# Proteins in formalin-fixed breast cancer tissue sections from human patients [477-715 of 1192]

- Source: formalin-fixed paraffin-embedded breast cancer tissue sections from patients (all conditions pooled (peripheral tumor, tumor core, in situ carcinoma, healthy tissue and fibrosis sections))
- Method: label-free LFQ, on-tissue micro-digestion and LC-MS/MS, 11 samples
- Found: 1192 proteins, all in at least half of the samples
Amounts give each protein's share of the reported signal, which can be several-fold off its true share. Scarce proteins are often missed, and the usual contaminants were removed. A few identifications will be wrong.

- Serine/arginine-rich splicing factor 2 (SRSF2) [Q01130]; 0.017%
- Laminin subunit gamma-1 (LAMC1) [P11047]; 0.017%
- Eukaryotic translation initiation factor 2 subunit 1 (EIF2S1) [P05198]; 0.017%
- Guanine nucleotide-binding protein G(i) subunit alpha-2 (GNAI2) [P04899]; 0.017%
- Calmodulin-3 (CALM3/CALM2/CALM1) [P0DP25]; 0.017%
- PDZ and LIM domain protein 1 (PDLIM1) [O00151]; 0.017%
- Sarcoplasmic/endoplasmic reticulum calcium ATPase 2 (ATP2A2) [P16615]; 0.017%, seen in 10 of 11
- 6-phosphogluconolactonase (PGLS) [O95336]; 0.017%
- High mobility group protein HMG-I/HMG-Y (HMGA1) [P17096]; 0.017%, seen in 9 of 11
- Small ribosomal subunit protein eS21 (RPS21) [P63220]; 0.017%
- Interferon-induced GTP-binding protein Mx1 (MX1) [P20591]; 0.017%
- Cytochrome c oxidase subunit 4 isoform 1, mitochondrial (COX4I1) [P13073]; 0.017%
- V-type proton ATPase catalytic subunit A (ATP6V1A) [P38606]; 0.017%
- Ras-related protein Rab-7a (RAB7A) [P51149]; 0.017%
- Poly [ADP-ribose] polymerase 1 (PARP1) [P09874]; 0.017%
- Phosphoglucomutase-1 (PGM1) [P36871]; 0.017%
- Nidogen-2 (NID2) [Q14112]; 0.016%
- Splicing factor 3B subunit 2 (SF3B2) [Q13435]; 0.016%
- V-type proton ATPase subunit B, brain isoform (ATP6V1B2) [P21281]; 0.016%
- Matrix Gla protein (MGP) [P08493]; 0.016%, seen in 8 of 11
- RNA-splicing ligase RtcB homolog (RTCB) [Q9Y3I0]; 0.016%
- Catenin alpha-1 (CTNNA1) [P35221]; 0.016%
- Fibulin-2 (FBLN2) [P98095]; 0.016%, seen in 9 of 11
- Calpain-1 catalytic subunit (CAPN1) [P07384]; 0.016%
- Microtubule-associated protein RP/EB family member 1 (MAPRE1) [Q15691]; 0.016%, seen in 9 of 11
- Enhancer of rudimentary homolog (ERH) [P84090]; 0.016%, seen in 10 of 11
- Adenine phosphoribosyltransferase (APRT) [P07741]; 0.016%
- D-3-phosphoglycerate dehydrogenase (PHGDH) [O43175]; 0.016%
- Adapter SH3BGRL (SH3BGRL) [O75368]; 0.016%
- Heat shock 70 kDa protein 4 (HSPA4) [P34932]; 0.016%
- Aflatoxin B1 aldehyde reductase member 2 (AKR7A2) [O43488]; 0.016%
- Serine/arginine repetitive matrix protein 2 (SRRM2) [Q9UQ35]; 0.016%
- Vesicle-associated membrane protein 8 (VAMP8) [Q9BV40]; 0.016%, seen in 9 of 11
- Nuclear autoantigenic sperm protein (NASP) [P49321]; 0.016%, seen in 9 of 11
- Lysozyme C (LYZ) [P61626]; 0.016%, seen in 10 of 11
- Large ribosomal subunit protein eL14 (RPL14) [P50914]; 0.016%, seen in 9 of 11
- Transmembrane emp24 domain-containing protein 10 (TMED10) [P49755]; 0.016%, seen in 10 of 11
- Aminopeptidase N (ANPEP) [P15144]; 0.016%
- Cytoplasmic dynein 1 intermediate chain 2 (DYNC1I2) [Q13409]; 0.016%, seen in 10 of 11
- Alpha-crystallin B chain (CRYAB) [P02511]; 0.016%, seen in 9 of 11
- Putative RNA-binding protein Luc7-like 2 (LUC7L2/FMC1) [Q9Y383]; 0.016%, seen in 10 of 11
- Bifunctional phosphoribosylaminoimidazole carboxylase/phosphoribosylaminoimidazole succinocarboxamide synthetase (PAICS) [P22234]; 0.015%
- ELAV-like protein 1 (ELAVL1) [Q15717]; 0.015%, seen in 10 of 11
- Eukaryotic translation initiation factor 4B (EIF4B) [P23588]; 0.015%, seen in 10 of 11
- Rho GTPase-activating protein 1 (ARHGAP1) [Q07960]; 0.015%, seen in 10 of 11
- Thymosin beta-10 (TMSB10) [P63313]; 0.015%, seen in 7 of 11
- Protein LYRIC (MTDH) [Q86UE4]; 0.015%
- Nuclear migration protein nudC (NUDC) [Q9Y266]; 0.015%, seen in 10 of 11
- Inosine-5'-monophosphate dehydrogenase 2 (IMPDH2) [P12268]; 0.015%
- 182 kDa tankyrase-1-binding protein (TNKS1BP1) [Q9C0C2]; 0.015%
- General vesicular transport factor p115 (USO1) [O60763]; 0.015%
- Coronin-1B (CORO1B) [Q9BR76]; 0.015%, seen in 10 of 11
- Non-selective voltage-gated ion channel VDAC1 (VDAC1) [P21796]; 0.015%
- Stomatin (STOM) [P27105]; 0.015%, seen in 10 of 11
- T-complex protein 1 subunit delta (CCT4) [P50991]; 0.015%
- PDZ and LIM domain protein 5 (PDLIM5) [Q96HC4]; 0.015%
- Protein PML (PML) [P29590]; 0.015%
- Myosin-14 (MYH14) [Q7Z406]; 0.015%, seen in 9 of 11
- Nucleoprotein TPR (TPR) [P12270]; 0.014%, seen in 10 of 11
- Bifunctional purine biosynthesis protein ATIC (ATIC) [P31939]; 0.014%
- Large ribosomal subunit protein eL21 (RPL21) [P46778]; 0.014%, seen in 10 of 11
- Large ribosomal subunit protein uL6 (RPL9) [P32969]; 0.014%, seen in 10 of 11
- EH domain-containing protein 2 (EHD2) [Q9NZN4]; 0.014%, seen in 9 of 11
- Proteasome subunit beta type-1 (PSMB1) [P20618]; 0.014%
- rRNA 2'-O-methyltransferase fibrillarin (FBL) [P22087]; 0.014%, seen in 10 of 11
- Copine-1 (CPNE1) [Q99829]; 0.014%
- Mitogen-activated protein kinase 1 (MAPK1) [P28482]; 0.014%
- Programmed cell death protein 4 (PDCD4) [Q53EL6]; 0.014%
- Regulator of chromosome condensation (RCC1) [P18754]; 0.014%
- Fatty acid-binding protein 5 (FABP5) [Q01469]; 0.014%, seen in 10 of 11
- Hemoglobin subunit delta (HBD) [P02042]; 0.014%, seen in 8 of 11
- Non-selective voltage-gated ion channel VDAC2 (VDAC2) [P45880]; 0.014%, seen in 10 of 11
- Obg-like ATPase 1 (OLA1) [Q9NTK5]; 0.014%, seen in 10 of 11
- Leukocyte elastase inhibitor (SERPINB1) [P30740]; 0.014%
- Extracellular superoxide dismutase [Cu-Zn] (SOD3) [P08294]; 0.014%, seen in 8 of 11
- 26S proteasome regulatory subunit 7 (PSMC2) [P35998]; 0.014%
- Aspartate--tRNA ligase, cytoplasmic (DARS1) [P14868]; 0.014%, seen in 10 of 11
- THO complex subunit 4 (ALYREF) [Q86V81]; 0.014%, seen in 10 of 11
- Small ribosomal subunit protein uS4 (RPS9) [P46781]; 0.014%, seen in 9 of 11
- Actin-related protein 2/3 complex subunit 2 (ARPC2) [O15144]; 0.014%, seen in 9 of 11
- Eukaryotic translation initiation factor 3 subunit A (EIF3A) [Q14152]; 0.013%
- Nuclear ubiquitous casein and cyclin-dependent kinase substrate 1 (NUCKS1) [Q9H1E3]; 0.013%, seen in 8 of 11
- Threonine--tRNA ligase 1, cytoplasmic (TARS1) [P26639]; 0.013%
- Protein ERGIC-53 (LMAN1) [P49257]; 0.013%, seen in 10 of 11
- Lactotransferrin (LTF) [P02788]; 0.013%, seen in 8 of 11
- Deoxynucleoside triphosphate triphosphohydrolase SAMHD1 (SAMHD1) [Q9Y3Z3]; 0.013%
- Coatomer subunit beta' (COPB2) [P35606]; 0.013%, seen in 10 of 11
- Complement factor H (CFH) [P08603]; 0.013%, seen in 9 of 11
- Protein transport protein Sec23B (SEC23B) [Q15437]; 0.013%
- Aldehyde dehydrogenase 1A1 (ALDH1A1) [P00352]; 0.013%, seen in 10 of 11
- Integrin beta-1 (ITGB1) [P05556]; 0.013%, seen in 10 of 11
- N-acetyl-D-glucosamine kinase (NAGK) [Q9UJ70]; 0.013%
- Glucose-6-phosphate 1-dehydrogenase (G6PD) [P11413]; 0.013%
- Heterogeneous nuclear ribonucleoprotein U-like protein 1 (HNRNPUL1) [Q9BUJ2]; 0.013%
- 28 kDa heat- and acid-stable phosphoprotein (PDAP1) [Q13442]; 0.013%
- Dihydrolipoyl dehydrogenase, mitochondrial (DLD) [P09622]; 0.013%
- Ras-related protein Rab-2A (RAB2A/RAB2B) [P61019]; 0.013%
- Putative protein FAM10A4 (ST13P4/ST13/ST13P5) [Q8IZP2]; 0.013%
- Puromycin-sensitive aminopeptidase (NPEPPS) [P55786]; 0.013%
- Sorting nexin-2 (SNX2) [O60749]; 0.013%, seen in 10 of 11
- Interleukin enhancer-binding factor 2 (ILF2) [Q12905]; 0.013%, seen in 10 of 11
- Eukaryotic translation initiation factor 3 subunit G (EIF3G) [O75821]; 0.012%, seen in 10 of 11
- Small ribosomal subunit protein uS8 (RPS15A) [P62244]; 0.012%, seen in 8 of 11
- Nucleobindin-1 (NUCB1) [Q02818]; 0.012%
- ATP-citrate synthase (ACLY) [P53396]; 0.012%
- Thrombospondin-2 (THBS2) [P35442]; 0.012%, seen in 9 of 11
- Secretory carrier-associated membrane protein 3 (SCAMP3) [O14828]; 0.012%
- Cysteine-rich protein 2 (CRIP2) [P52943]; 0.012%
- Putative hydrolase DDAH2 (DDAH2) [O95865]; 0.012%
- Peptidyl-prolyl cis-trans isomerase FKBP3 (FKBP3) [Q00688]; 0.012%, seen in 10 of 11
- Complement C1q subcomponent subunit B (C1QB) [P02746]; 0.012%, seen in 7 of 11
- Tubulin-specific chaperone A (TBCA) [O75347]; 0.012%
- CD44 antigen (CD44) [P16070]; 0.012%, seen in 10 of 11
- Calumenin (CALU) [O43852]; 0.012%, seen in 10 of 11
- Thyroid hormone receptor-associated protein 3 (THRAP3) [Q9Y2W1]; 0.012%, seen in 9 of 11
- Actin-related protein 2 (ACTR2) [P61160]; 0.012%, seen in 10 of 11
- Large ribosomal subunit protein eL36 (RPL36) [Q9Y3U8]; 0.012%, seen in 10 of 11
- Ras-related protein Rab-11A (RAB11A/RAB11B) [P62491]; 0.012%
- Ubiquitin-conjugating enzyme E2 variant 2 (UBE2V2) [Q15819]; 0.012%, seen in 10 of 11
- Immunoglobulin J chain (JCHAIN) [P01591]; 0.012%, seen in 9 of 11
- Thioredoxin (TXN) [P10599]; 0.012%, seen in 9 of 11
- Cytochrome c (CYCS) [P99999]; 0.012%, seen in 9 of 11
- Small ribosomal subunit protein eS24 (RPS24) [P62847]; 0.012%, seen in 10 of 11
- Glutamine amidotransferase-like class 1 domain-containing protein 3, mitochondrial (GATD3) [P0DPI2]; 0.012%, seen in 9 of 11
- Fibromodulin (FMOD) [Q06828]; 0.012%, seen in 8 of 11
- SAP domain-containing ribonucleoprotein (SARNP) [P82979]; 0.012%, seen in 9 of 11
- Signal peptidase complex subunit 2 (SPCS2) [Q15005]; 0.012%, seen in 9 of 11
- Eukaryotic initiation factor 4A-III (EIF4A3) [P38919]; 0.012%, seen in 9 of 11
- Leucine-rich repeat-containing protein 47 (LRRC47) [Q8N1G4]; 0.012%
- Eukaryotic translation initiation factor 3 subunit C (EIF3C/EIF3CL) [Q99613]; 0.012%
- Leucine-rich repeat flightless-interacting protein 1 (LRRFIP1) [Q32MZ4]; 0.012%, seen in 10 of 11
- NADPH--cytochrome P450 reductase (POR) [P16435]; 0.012%, seen in 9 of 11
- Catenin beta-1 (CTNNB1) [P35222]; 0.012%, seen in 10 of 11
- Small ribosomal subunit protein eS27 (RPS27) [P42677]; 0.012%, seen in 10 of 11
- Chromatin target of PRMT1 protein (CHTOP) [Q9Y3Y2]; 0.012%, seen in 7 of 11
- Ras-related protein Rab-5C (RAB5C) [P51148]; 0.012%
- Annexin A11 (ANXA11) [P50995]; 0.011%
- Glutathione peroxidase 1 (GPX1) [P07203]; 0.011%
- Actin-related protein 2/3 complex subunit 4 (ARPC4) [P59998]; 0.011%, seen in 8 of 11
- Tumor protein D54 (TPD52L2) [O43399]; 0.011%
- Constitutive coactivator of PPAR-gamma-like protein 1 (FAM120A) [Q9NZB2]; 0.011%, seen in 10 of 11
- Ubiquitin-conjugating enzyme E2 L3 (UBE2L3/UBE2L5) [P68036]; 0.011%, seen in 10 of 11
- Aldehyde dehydrogenase, mitochondrial (ALDH2) [P05091]; 0.011%
- ATP-dependent 6-phosphofructokinase, liver type (PFKL) [P17858]; 0.011%
- Transformer-2 protein homolog beta (TRA2B) [P62995]; 0.011%, seen in 10 of 11
- 3-hydroxyacyl-CoA dehydrogenase type-2 (HSD17B10) [Q99714]; 0.011%, seen in 10 of 11
- RNA-binding protein EWS (EWSR1) [Q01844]; 0.011%, seen in 7 of 11
- 26S proteasome non-ATPase regulatory subunit 2 (PSMD2) [Q13200]; 0.011%, seen in 10 of 11
- Stomatin-like protein 2, mitochondrial (STOML2) [Q9UJZ1]; 0.011%, seen in 7 of 11
- Alpha-1B-glycoprotein (A1BG) [P04217]; 0.011%, seen in 10 of 11
- Annexin A7 (ANXA7) [P20073]; 0.011%
- Peroxiredoxin-4 (PRDX4) [Q13162]; 0.011%, seen in 9 of 11
- S-formylglutathione hydrolase (ESD) [P10768]; 0.011%, seen in 10 of 11
- Adenylate kinase isoenzyme 1 (AK1) [P00568]; 0.011%, seen in 9 of 11
- Proteasome activator complex subunit 2 (PSME2) [Q9UL46]; 0.011%, seen in 10 of 11
- Epoxide hydrolase 1 (EPHX1) [P07099]; 0.011%, seen in 10 of 11
- Nucleolar protein 56 (NOP56) [O00567]; 0.011%, seen in 10 of 11
- Stathmin (STMN1) [P16949]; 0.011%, seen in 10 of 11
- Platelet-activating factor acetylhydrolase IB subunit alpha1 (PAFAH1B3) [Q15102]; 0.011%, seen in 10 of 11
- H/ACA ribonucleoprotein complex subunit DKC1 (DKC1) [O60832]; 0.011%, seen in 9 of 11
- Copine-3 (CPNE3) [O75131]; 0.011%
- Phenylalanine--tRNA ligase alpha subunit (FARSA) [Q9Y285]; 0.011%
- Lymphocyte-specific protein 1 (LSP1) [P33241]; 0.011%, seen in 9 of 11
- Serrate RNA effector molecule homolog (SRRT) [Q9BXP5]; 0.011%, seen in 10 of 11
- Junction plakoglobin (JUP) [P14923]; 0.011%, seen in 10 of 11
- Caveolae-associated protein 1 (CAVIN1) [Q6NZI2]; 0.011%, seen in 10 of 11
- Dolichyl-diphosphooligosaccharide--protein glycosyltransferase 48 kDa subunit (DDOST) [P39656]; 0.01%
- Tyrosine--tRNA ligase, cytoplasmic (YARS1) [P54577]; 0.01%, seen in 10 of 11
- Paraspeckle component 1 (PSPC1) [Q8WXF1]; 0.01%, seen in 9 of 11
- Ras-related protein Rap-1b (RAP1B/RAP1A/RAP1BL) [P61224]; 0.01%
- Small ribosomal subunit protein eS17 (RPS17) [P08708]; 0.01%, seen in 9 of 11
- Large ribosomal subunit protein eL32 (RPL32) [P62910]; 0.01%, seen in 9 of 11
- Dihydrolipoyllysine-residue succinyltransferase component of 2-oxoglutarate dehydrogenase complex, mitochondrial (DLST) [P36957]; 0.01%
- Ras GTPase-activating protein-binding protein 1 (G3BP1) [Q13283]; 0.01%, seen in 10 of 11
- Alpha-1-acid glycoprotein 1 (ORM1) [P02763]; 0.01%, seen in 9 of 11
- Serine/arginine-rich splicing factor 10 (SRSF10) [O75494]; 0.01%
- Acid ceramidase (ASAH1) [Q13510]; 0.01%
- Transmembrane emp24 domain-containing protein 9 (TMED9) [Q9BVK6]; 0.01%
- Nestin (NES) [P48681]; 0.01%, seen in 10 of 11
- Leucine-rich PPR motif-containing protein, mitochondrial (LRPPRC) [P42704]; 0.01%, seen in 8 of 11
- Single-stranded DNA-binding protein, mitochondrial (SSBP1) [Q04837]; 0.01%, seen in 8 of 11
- Pinin (PNN) [Q9H307]; 0.0099%, seen in 10 of 11
- RuvB-like 2 (RUVBL2) [Q9Y230]; 0.0099%
- Dynactin subunit 2 (DCTN2) [Q13561]; 0.0099%
- Chromobox protein homolog 3 (CBX3) [Q13185]; 0.0098%, seen in 9 of 11
- Band 4.1-like protein 2 (EPB41L2) [O43491]; 0.0098%, seen in 10 of 11
- Eukaryotic translation initiation factor 3 subunit I (EIF3I) [Q13347]; 0.0098%, seen in 10 of 11
- Unconventional myosin-VI (MYO6) [Q9UM54]; 0.0098%, seen in 10 of 11
- Endoplasmic reticulum resident protein 29 (ERP29) [P30040]; 0.0097%, seen in 10 of 11
- Tubulin alpha-4A chain (TUBA4A) [P68366]; 0.0097%, seen in 10 of 11
- Glutamine synthetase (GLUL) [P15104]; 0.0097%, seen in 9 of 11
- Dynactin subunit 1 (DCTN1) [Q14203]; 0.0096%
- Plastin-3 (PLS3) [P13797]; 0.0096%, seen in 9 of 11
- Proteasome subunit beta type-6 (PSMB6) [P28072]; 0.0096%
- N-acetylneuraminate-9-phosphate synthase (NANS) [Q9NR45]; 0.0096%
- Thiosulfate:glutathione sulfurtransferase (TSTD1) [Q8NFU3]; 0.0096%, seen in 8 of 11
- Ras GTPase-activating protein-binding protein 2 (G3BP2) [Q9UN86]; 0.0095%, seen in 10 of 11
- Succinate dehydrogenase [ubiquinone] flavoprotein subunit, mitochondrial (SDHA) [P31040]; 0.0095%, seen in 10 of 11
- UDP-glucose 6-dehydrogenase (UGDH) [O60701]; 0.0095%
- F-actin-capping protein subunit alpha-2 (CAPZA2) [P47755]; 0.0094%
- Pyridoxal kinase (PDXK) [O00764]; 0.0094%, seen in 9 of 11
- Reticulocalbin-1 (RCN1) [Q15293]; 0.0094%, seen in 9 of 11
- Protein RCC2 (RCC2) [Q9P258]; 0.0092%, seen in 8 of 11
- Cytochrome b-c1 complex subunit Rieske, mitochondrial (UQCRFS1/UQCRFS1P1) [P47985]; 0.0092%, seen in 9 of 11
- Bcl-2-associated transcription factor 1 (BCLAF1) [Q9NYF8]; 0.0092%, seen in 10 of 11
- Cadherin-1 (CDH1) [P12830]; 0.0092%, seen in 8 of 11
- Epiplakin (EPPK1) [P58107]; 0.0092%, seen in 9 of 11
- Prothrombin (F2) [P00734]; 0.0092%
- Aspartate aminotransferase, mitochondrial (GOT2) [P00505]; 0.0091%
- PDZ and LIM domain protein 7 (PDLIM7) [Q9NR12]; 0.0091%, seen in 10 of 11
- Proteasome subunit beta type-2 (PSMB2) [P49721]; 0.0091%, seen in 10 of 11
- Vesicle-fusing ATPase (NSF) [P46459]; 0.0091%
- Ras-related C3 botulinum toxin substrate 1 (RAC1/RAC3) [P63000]; 0.0091%, seen in 8 of 11
- Complement C1s subcomponent (C1S) [P09871]; 0.009%, seen in 9 of 11
- Pre-mRNA-processing-splicing factor 8 (PRPF8) [Q6P2Q9]; 0.009%, seen in 10 of 11
- Cell cycle and apoptosis regulator protein 2 (CCAR2) [Q8N163]; 0.009%, seen in 10 of 11
- Collagen alpha-2(IV) chain (COL4A2) [P08572]; 0.009%, seen in 9 of 11
- PRA1 family protein 3 (ARL6IP5) [O75915]; 0.009%, seen in 10 of 11
- Splicing factor 1 (SF1) [Q15637]; 0.0089%, seen in 9 of 11
- 26S proteasome non-ATPase regulatory subunit 4 (PSMD4) [P55036]; 0.0089%, seen in 10 of 11
- Protein-glutamine gamma-glutamyltransferase 2 (TGM2) [P21980]; 0.0089%, seen in 10 of 11
- Tryptophan--tRNA ligase, cytoplasmic (WARS1) [P23381]; 0.0089%, seen in 10 of 11
- Glycine--tRNA ligase (GARS1) [P41250]; 0.0088%, seen in 9 of 11
- Dipeptidyl peptidase 3 (DPP3) [Q9NY33]; 0.0088%, seen in 10 of 11
- Cytochrome b-c1 complex subunit 2, mitochondrial (UQCRC2) [P22695]; 0.0088%, seen in 10 of 11
- RNA-binding protein Raly (RALY) [Q9UKM9]; 0.0088%, seen in 9 of 11
- E3 ubiquitin-protein ligase HUWE1 (HUWE1) [Q7Z6Z7]; 0.0088%, seen in 10 of 11
- Trifunctional enzyme subunit alpha, mitochondrial (HADHA) [P40939]; 0.0088%, seen in 10 of 11
- Thioredoxin-dependent peroxide reductase, mitochondrial (PRDX3) [P30048]; 0.0088%
- T-complex protein 1 subunit eta (CCT7) [Q99832]; 0.0087%, seen in 10 of 11
- Eukaryotic translation initiation factor 6 (EIF6) [P56537]; 0.0087%, seen in 9 of 11
- Ran-specific GTPase-activating protein (RANBP1) [P43487]; 0.0087%, seen in 8 of 11
- cAMP-dependent protein kinase type II-alpha regulatory subunit (PRKAR2A) [P13861]; 0.0087%, seen in 10 of 11
- Charged multivesicular body protein 4b (CHMP4B) [Q9H444]; 0.0087%, seen in 9 of 11
- Annexin A3 (ANXA3) [P12429]; 0.0087%, seen in 10 of 11
- Glyoxalase domain-containing protein 4 (GLOD4) [Q9HC38]; 0.0087%, seen in 10 of 11
- Serpin B6 (SERPINB6) [P35237]; 0.0086%
- Calpastatin (CAST) [P20810]; 0.0086%, seen in 10 of 11
- Lysosomal alpha-glucosidase (GAA) [P10253]; 0.0086%